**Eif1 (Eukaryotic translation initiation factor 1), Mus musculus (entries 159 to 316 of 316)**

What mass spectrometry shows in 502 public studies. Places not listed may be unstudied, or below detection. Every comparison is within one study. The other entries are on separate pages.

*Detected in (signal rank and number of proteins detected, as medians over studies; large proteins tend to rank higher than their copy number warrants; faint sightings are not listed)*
- lung fibroblasts  no. 2000 of 7100 (1 study)
- cortico-hippocampal neurons  no. 1500 of 3800 (1 study)
- heart infarct border zone  no. 1300 of 2900 (1 study)
- bone marrow neutrophils  no. 1600 of 4100 (2 studies, 560 to 2600)
- kidney  no. 1900 of 5900 (13 studies, middle half 1600 to 2100)
- hypothalamus  no. 1700 of 5000 (4 studies, 780 to 3200)
- RAW264.7 cells  no. 1800 of 5100 (4 studies, 620 to 3000)
- cerebral cortex  no. 1900 of 5700 (8 studies, middle half 1300 to 2400)
- hippocampus  no. 1600 of 4300 (21 studies, middle half 1300 to 2500)
- morula  no. 1700 of 4300 (2 studies, 140 to 3200)
- thymus  no. 2300 of 7900 (2 studies, 2200 to 2300)
- MIN6 cells  no. 2300 of 8300 (1 study)
- corpus callosum  no. 1800 of 5100 (2 studies, 1400 to 2300)
- peritoneal mast cells  no. 1800 of 4700 (1 study)
- B16 cells  no. 2000 of 5600 (1 study)
- oocytes  no. 1400 of 2800 (6 studies, 280 to 2000)
- cerebrospinal fluid  no. 1300 of 2500 (2 studies, 1200 to 1400)
- bone marrow-derived macrophages  no. 2100 of 6100 (9 studies, middle half 920 to 2400)
- lung tumor  no. 2000 of 5500 (1 study)
- cerebellum  no. 1800 of 4500 (6 studies, 590 to 2700)
- embryo  no. 2000 of 5400 (2 studies, 960 to 3100)
- cardiomyocytes  no. 1700 of 3700 (2 studies, 880 to 2500)
- subcutaneous adipose tissue  no. 2200 of 6200 (2 studies, 1800 to 2600)
- ileum  no. 2300 of 6100 (1 study)
- distal colon  no. 2200 of 6000 (1 study)
- spinal cord macrophages  no. 2700 of 8400 (1 study)
- ventral tegmental area  no. 1700 of 3200 (1 study)
- muscle  no. 1800 of 3500 (2 studies, 1500 to 2000)
- LLC cells  no. 2200 of 5500 (1 study)
- proximal colon  no. 2300 of 5900 (1 study)
- dorsal root ganglion macrophages  no. 1300 of 1900 (1 study)
- bone marrow inflammatory monocytes  no. 2500 of 6700 (1 study)
- B cells  no. 2500 of 6800 (2 studies, 1600 to 3500)
- astrocytes  no. 2600 of 6800 (2 studies, 570 to 4600)
- intestinal organoids  no. 2100 of 4400 (2 studies, 760 to 3400)
- macrophages  no. 2300 of 5500 (2 studies, 2200 to 2500)
- colon epithelial cells  no. 2400 of 5800 (4 studies, 270 to 2900)
- epididymal white adipose tissue  no. 2100 of 4100 (2 studies, 1300 to 2800)
- lineage-negative bone marrow cells  no. 2000 of 4000 (1 study)
- pulmonary artery smooth muscle cells  no. 1500 of 2200 (1 study)
- spinal cord  no. 1900 of 3300 (3 studies, 1100 to 2100)
- superior mesenteric artery  no. 1600 of 2400 (1 study)
- lens fiber cells  no. 1600 of 2400 (1 study)
- Th2 cells  no. 2800 of 7200 (2 studies, 2800 to 2900)
- submandibular gland  no. 2100 of 3900 (1 study)
- colon (Mus musculus with Citrobacter rodentium)  no. 2300 of 4700 (1 study)
- C2C12 cells  no. 2600 of 6100 (2 studies, 2300 to 2900)
- J774A.1 cells  no. 2600 of 5900 (1 study)
- 4-cell embryo  no. 2000 of 3600 (2 studies, 610 to 3500)
- hepatocytes  no. 2200 of 3900 (3 studies, 320 to 3000)
- striatum  no. 2500 of 5200 (6 studies, 890 to 5600)
- intestinal epithelial cells  no. 3000 of 7300 (1 study)
- fibroblasts  no. 3100 of 7900 (1 study)
- blood basophils  no. 2100 of 3700 (1 study)
- naive CD8+ T cells  no. 2300 of 4300 (1 study)
- ML-1 cells  no. 3000 of 7000 (1 study)
- kidney tubules  no. 2800 of 6100 (2 studies)
- liver endothelial cells  no. 2300 of 4100 (1 study)
- blastocyst  no. 2600 of 5100 (2 studies, 1400 to 3800)
- alveolar type 2 cells  no. 2300 of 3700 (1 study)
- sublingual gland  no. 2300 of 3900 (1 study)
- nucleus accumbens  no. 2700 of 5400 (1 study)
- colon epithelium (Mus musculus with Citrobacter rodentium)  no. 3000 of 6300 (1 study)
- NSC-34 cells  no. 3200 of 6300 (1 study)
- late 2-cell embryo  no. 3300 of 5200 (2 studies, 3000 to 3500)
- N9 microglia  no. 3600 of 6300 (1 study)
- primary neurons  no. 4500 of 9200 (1 study)
- podocytes  no. 4000 of 7400 (1 study)
- thalamus  no. 4500 of 8800 (1 study)
- embryo head  no. 4300 of 7400 (1 study)
- cortical astrocytes  no. 4400 of 6500 (1 study)
- MH22a cells  no. 4400 of 6300 (1 study)
- kidney glomerulus  no. 5600 of 8800 (1 study)

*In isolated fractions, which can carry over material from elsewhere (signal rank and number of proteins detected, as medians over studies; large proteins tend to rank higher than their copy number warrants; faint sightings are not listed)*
- iKras PDAC cells, OOPS organic phase  no. 240 of 2600 (1 study)
- embryonic stem cells, nucleus  no. 380 of 5400 (2 studies, 230 to 530)
- brain, peptide fraction (molecular weight cut-off filtrate)  no. 140 of 630 (1 study)
- pancreas, peptide fraction (molecular weight cut-off filtrate)  no. 120 of 470 (1 study)
- bone marrow, cytoplasm  no. 550 of 7300 (1 study)
- Neuro-2a cells, soluble fraction  no. 250 of 1300 (1 study)
- lung, nuclear extract  no. 680 of 7400 (1 study)
- liver, nuclear extract  no. 650 of 6500 (1 study)
- kidney, nuclear extract  no. 830 of 7200 (1 study)
- cortical neuron soma, soma  no. 800 of 5800 (1 study)
- embryonic stem cells, nuclear extract  no. 560 of 2700 (1 study)
- embryonic stem cells, cytosol  no. 620 of 3300 (1 study)
- GT1-7 cells, light organelle pellet  no. 690 of 3500 (1 study)
- iKras PDAC cells, RNA-bound proteins (OOPS interface)  no. 600 of 2600 (1 study)
- GT1-7 cells, mitochondria  no. 720 of 3400 (1 study)
- C2C12 cells, cytoplasm  no. 1000 of 6900 (1 study)
- neocortex, 80S ribosomes  no. 600 of 2200 (1 study)
- bone marrow, membranes  no. 1200 of 8500 (1 study)
- bone marrow-derived macrophages, phagosomes  no. 630 of 2100 (1 study)
- pancreatic cancer cells, culture medium  no. 780 of 2800 (1 study)
- hippocampus, synaptosomes  no. 850 of 3000 (1 study)
- liver, membranes  no. 920 of 3500 (1 study)
- liver, cytoplasm  no. 1300 of 6600 (1 study)
- cancer-associated fibroblasts, culture medium  no. 960 of 3400 (1 study)
- MH-S cells, extracellular vesicles  no. 1100 of 4300 (1 study)
- astrocytes, culture medium  no. 1000 of 3400 (1 study)

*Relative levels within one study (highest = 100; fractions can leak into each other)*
- liver 100, skeletal muscle 91, kidney 70, bone marrow 69, down to lung 39
- fractions of neural stem cells: cytosol 100, whole 45, nucleus 36
- fractions of 4T1 cells: blebbisomes 100, small extracellular vesicles 77, large extracellular vesicles 69, 2800 g pellet 48, down to motile vesicles 36

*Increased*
- LPS + IL-4 stimulation vs naive [primary B cells from mouse lymph nodes, activated in culture]: 2.3-fold (n=3)
- activated vs naive [primary B cells from mouse lymph nodes]: 3.8-fold (n=3)
- LPS and IL-4 (24 h) vs naive [CD19+ B cells sorted from lymph nodes of adult C57BL/6 mice]: 1.9-fold (n=3)
- anti-CD40 (40 h) vs naive [B cells purified from lymph nodes of adult C57BL/6 mice]: 1.8-fold (n=3)
- anti-IgM (40 h) vs naive [B cells purified from lymph nodes of adult C57BL/6 mice]: 2.2-fold (n=3)
- anti-IgM + anti-CD40 (40 h) vs naive [B cells purified from lymph nodes of adult C57BL/6 mice]: 2.2-fold (n=3)
- anti-IgM + anti-CD40 + IL-4 (40 h) vs naive [B cells purified from lymph nodes of adult C57BL/6 mice]: 2-fold (n=3)
- anti-IgM + IL-4 (40 h) vs naive [B cells purified from lymph nodes of adult C57BL/6 mice]: 1.9-fold (n=3)
- blastocyst vs full-grown oocyte [blastocysts from C57BL/6J female x PWK/PhJ male mice, cultured in vitro from 8-cell embryos vs full-grown oocytes of C57BL/6J female mice]: 2.8-fold (n=2)
- 48 h vs 0 h [mouse embryonic stem cell-derived gastruloids]: 1.8-fold (n=3)
- 96 h vs 0 h [mouse embryonic stem cell-derived gastruloids]: 1.5-fold (n=3)
- 6-AN/Cys@ZIF-8 (24 h) vs untreated [mouse Hepa1-6 hepatoma cells]: 1.7-fold (n=4)
- wild-type Citrobacter rodentium infection vs uninfected [intestinal epithelial cells isolated from the colon of mice]: 1.4-fold (n=2)
- Foxn1 overexpression vs GFP control, both in normoxia [cultured mouse keratinocytes co-cultured with dermal fibroblasts]: 1.6-fold
- HCC recurrence vs no recurrence [distant normal liver tissue of mice with hepatocellular carcinoma]: 2.2-fold (n=7)
- IgE and IL-33 vs untreated [cultured primary mouse mast cells]: 2.3-fold (n=4)
- IL-4 and IL-33 vs untreated [cultured primary mouse mast cells]: 3-fold (n=4)
- IgE, IL-4 and IL-33 vs untreated [cultured primary mouse mast cells]: 2.5-fold (n=4)
- 24 h activation with anti-CD3/CD28 vs resting, young mice [naive CD4+ T cells purified from spleens of mice]: 1.9-fold (n=3)
- valinomycin vs vehicle [mouse NIH-3T3 fibroblasts]: 2-fold (n=3)
- Pkp2 conditional knockout vs control [right ventricle of mice]: 1.5-fold (n=5)
- chronic hypoxia vs standard chow diet (normoxia) [right ventricle of adult mice]: 1.5-fold (n=4)
- smooth muscle-specific LRP1 knockout vs wild type [superior mesenteric artery of 14-week-old mice]: 3.7-fold (n=4)

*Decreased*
- TLR9 ligand added vs none, in wild-type B cells stimulated with anti-IgM and anti-CD40 [splenic CD23+ B cells from mice, purified and stimulated in vitro]: 1.5-fold (n=4)
- TLR9 ligand added vs none, in Rock1 knockout B cells stimulated with anti-IgM and anti-CD40 [splenic CD23+ B cells from mice, purified and stimulated in vitro]: 1.4-fold (n=4)
- quizartinib (24 h) vs untreated [mouse Ba/F3 cells expressing FLT3-ITD with the insertion in the juxtamembrane domain]: 1.7-fold (n=4)
- midostaurin (100 nM, 24 h) vs untreated [subcellular fractions of mouse Ba/F3 cells expressing FLT3-ITD in the juxtamembrane domain]: 2.5-fold (n=3)
- adenine-induced chronic kidney disease vs control diet, both vehicle-treated [tibial bone marrow of adult male C57BL/6JCrl mice]: 1.6-fold (n=5)
- Dysferlin knockout vs wild type, both after transverse aortic constriction [isolated left ventricular cardiomyocytes of adult mice]: 1.6-fold (n=9)
- neonatal vs normal-hearing adult [cochleae of male BALB/c mice vs cochleae of adult male BALB/c mice]: 1.8-fold (n=3)
- ZNG1 mutant vs wild type, both with Beng50 [cultured mouse cells with mutant ZNG1 vs cultured mouse cells with wild-type ZNG1]: 3.2-fold (n=4)
- cycloheximide vs none, during 4.5 h anti-CD3 restimulation, wild type [in vitro activated cytotoxic T lymphocytes from mouse, maintained in IL-2]: 2.3-fold (n=4)
- cycloheximide vs none, during 4.5 h anti-CD3 restimulation, Usp30 knockout [in vitro activated cytotoxic T lymphocytes from mouse, maintained in IL-2]: 2.2-fold (n=4)
- medium from Atg7 knockout adipocytes vs medium from wild type adipocytes, both on high-fat diet [medium conditioned for 24 h by gonadal white adipose tissue adipocytes from high-fat-diet-fed mice]: 2-fold (n=4)
- DEN-induced tumor vs saline-treated liver [mitochondria isolated from liver of adult C3H/HeJ mice]: 6.9-fold (n=8)
- DEN-induced tumor vs nontumor tissue of DEN-treated mice [mitochondria isolated from liver of adult C3H/HeJ mice]: 2.2-fold (n=9)
- liver-specific Lonp1 knockout vs wild type [liver of mice]: 1.5-fold (n=3)
- postnatal day 5 vs day 2 [oocytes isolated from mouse ovaries]: 2-fold (n=6)
- early diplotene vs late pachytene spermatocytes [sorted male germ cells from mouse testis]: 2-fold (n=3)
- fluvastatin pre-treatment vs none, both LPS + IL-4 in normal medium [splenic B cells from adult C57BL/6J mice]: 1.5-fold (n=4)

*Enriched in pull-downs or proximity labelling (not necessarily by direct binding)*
- wild-type Morc3-3xFLAG rescue pull-down vs untagged control pull-down [anti-FLAG pull-downs from crosslinked chromatin of mouse embryonic stem cells]: quantified only in Morc3 wt rescue (n=3)

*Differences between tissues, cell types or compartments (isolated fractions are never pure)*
- MoVes vs small EVs [extracellular vesicles from mouse 4T1 breast cancer cells]: 1.8-fold lower (n=3)
- MoVes vs large EVs [extracellular vesicles from mouse 4T1 breast cancer cells]: 2.1-fold lower (n=3)
- GFP-positive interneurons vs GFP-negative cells, both from sham mice [Mus musculus]: 2-fold higher (n=6)
- GFP-positive interneurons vs GFP-negative cells, both sham [Mus musculus]: quantified only in GFP- sham (n=6)
- liver vs brain [Mus musculus]: 1.6-fold higher (n=2)
- nucleus vs cytosol [mouse neural stem cells]: 2.8-fold lower (n=4)
- TIS vs parental cell lysate [Mus musculus T-cell blasts]: 8.1-fold lower (n=3)
- TIS vs parental cell lysate [Mus musculus T-cell blasts]: 180-fold lower (n=3)
- exosomes vs parental cell lysate [Mus musculus T-cell blasts]: 8.5-fold lower (n=3)

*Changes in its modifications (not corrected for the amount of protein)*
- T27 phosphorylation (P48024): insulin (100 nM, 10 min) vs no insulin, in control cells [mouse 3T3-L1 adipocytes differentiated in culture]: 6.7-fold higher (n=6)
- Y30 phosphorylation (P48024): full-length Fgfr2 overexpression vs GFP [mouse NMuMG mammary epithelial cells stably expressing the indicated construct]: quantified only in Fgfr2-FL (n=4)
- Y30 phosphorylation (P48024): Fgfr2 lacking exon 18 overexpression vs GFP [mouse NMuMG mammary epithelial cells stably expressing the indicated construct]: quantified only in Fgfr2-dE18 (n=4)
- Y30 phosphorylation (P48024): Fgfr2 lacking exon 18 vs full-length Fgfr2 [mouse NMuMG mammary epithelial cells stably expressing the indicated construct]: 3.8-fold higher (n=4)
- Y30 phosphorylation (P48024): Fgfr2 lacking exon 18 fused to Bicc1 vs full-length Fgfr2 fused to Bicc1 [mouse NMuMG mammary epithelial cells stably expressing the indicated construct]: 1.9-fold higher (n=3)
- Y79 phosphotyrosine (P48024): Fgfr2 lacking exon 18 vs full-length Fgfr2 [mouse NMuMG mammary epithelial cells stably expressing the indicated construct]: 1.7-fold higher (n=3)